Pseudomonas putida tpm, Thiopurine S-methyltransferase

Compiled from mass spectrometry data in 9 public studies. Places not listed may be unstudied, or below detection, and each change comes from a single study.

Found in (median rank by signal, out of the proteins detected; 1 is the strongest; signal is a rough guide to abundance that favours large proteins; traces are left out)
* cultured cells: rank 1300 of 2100 (8 studies, middle half 1200 to 1500)

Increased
* Pseudomonas putida KT2440 engineered strain 2595 | 24 h vs 8 h in deepwell plates | 2.8x (n=3)
* Pseudomonas putida KT2440 engineered strain 2595 | 48 h vs 8 h in deepwell plates | 2.3x (n=3)

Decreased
* engineered Pseudomonas putida KT2440 strain grown in M9 minimal medium | p-coumarate added to D-alanine and L-malate vs D-alanine and L-malate alone | 1.9x (n=3)
* Pseudomonas putida KT2440 CRISPRi strains engineered for isoprenol production | CRISPRi PP_0368+PP_0751+PP_0813 vs control strain | 3x (n=3)
* Pseudomonas putida KT2440 CRISPRi strains engineered for isoprenol production | CRISPRi PP_0368+PP_0751+PP_4189 vs control strain | 3.5x (n=3)
* Pseudomonas putida KT2440 CRISPRi strains engineered for isoprenol production | CRISPRi PP_0368+PP_0812+PP_0814 vs control strain | 3.8x (n=3)
* Pseudomonas putida KT2440 cells | 50 uM PQQ vs DMSO, start-phase culture | 1.9x (n=4)